BPL1 (Biotin--protein ligase), Saccharomyces cerevisiae

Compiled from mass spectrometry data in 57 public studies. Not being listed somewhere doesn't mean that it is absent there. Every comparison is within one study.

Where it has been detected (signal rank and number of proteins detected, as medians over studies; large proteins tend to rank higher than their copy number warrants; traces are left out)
colonies: #1300 of 2500 (1 study)
cultured cells: #1600 of 3500 (53 studies, middle half 1300 to 2000)
meiotic cells: #1700 of 2600 (1 study)

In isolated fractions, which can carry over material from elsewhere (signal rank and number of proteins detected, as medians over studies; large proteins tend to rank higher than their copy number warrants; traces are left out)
cultured cells, cytosol: #760 of 2600 (1 study)

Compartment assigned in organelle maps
cytosol: yeast cells

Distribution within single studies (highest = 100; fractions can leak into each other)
fractions of cultured cells: cytosol 100, 3,000 g pellet 26, 24,000 g pellet 22, 12,000 g pellet 21, down to 78,000 g pellet 8

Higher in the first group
soluble fraction of Saccharomyces cerevisiae cultures | 46 °C for 30 min vs 25 °C | 2.8× (n=3)
Saccharomyces cerevisiae cells | 42 °C for 60 min vs 25 °C, Hsf1-depleted Msn2/4-deleted cells | 3.3× (n=3)
Saccharomyces cerevisiae cells | 37 °C for 60 min vs 25 °C, Hsf1-depleted Msn2/4-deleted cells | 2.7× (n=3)
Saccharomyces cerevisiae cells | Hsf1 depletion with Msn2/Msn4 deletion vs wild type, at 37 °C for 60 min | 2.1× (n=3)
clarified lysate of Saccharomyces cerevisiae BY4742 cells from log-phase culture | desiccated and rehydrated soluble fraction vs total lysate | 1.6× (n=3)

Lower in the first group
haploid Saccharomyces cerevisiae cells grown in SCD medium | prior heat shock vs no heat shock, 1 h glucose starvation | 1.5× (n=4)